**gamma-Glutamylputrescine**

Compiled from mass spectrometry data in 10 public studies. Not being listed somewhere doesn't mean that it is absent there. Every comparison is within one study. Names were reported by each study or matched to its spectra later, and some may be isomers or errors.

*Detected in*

liver (Mus musculus)	2 studies
bone marrow-derived macrophages (Mus musculus)	2 studies
induced neurons (Homo sapiens)	1 study
heart (Mus musculus)	1 study
kidney (Mus musculus)	1 study
duodenum (Mus musculus)	1 study
brain (Mus musculus)	1 study
colon (Mus musculus)	1 study
skeletal muscle (tibialis anterior) (Mus musculus)	1 study
skeletal muscle (upper arm) (Mus musculus)	1 study
blood serum (Mus musculus)	1 study
hippocampus (Mus musculus)	1 study
spleen (Mus musculus)	1 study
bone marrow-derived macrophages (Mus musculus with Escherichia coli)	1 study
blood plasma (Mus musculus)	1 study
liver (Rattus norvegicus)	1 study

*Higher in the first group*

10 Gy irradiation vs no irradiation, both iron-infused [heart of adult mice]: 7.3× (n=5)
11 Gy irradiation vs no irradiation, both iron-infused [heart of adult mice]: 5.1× (n=5)
involution day 6 vs lactation day 10 [liver of female rats]: 2.5× (n=5)
HbbTh3/+ beta-thalassemia model vs wild type [spleen of aged C57BL/6 mice]: 2.2× (n=9)

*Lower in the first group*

heat-killed E. coli (18 h) vs untreated, in RagA knockout [bone marrow-derived macrophages from tamoxifen-induced Cre RagA knockout mice]: 2.1× (n=6)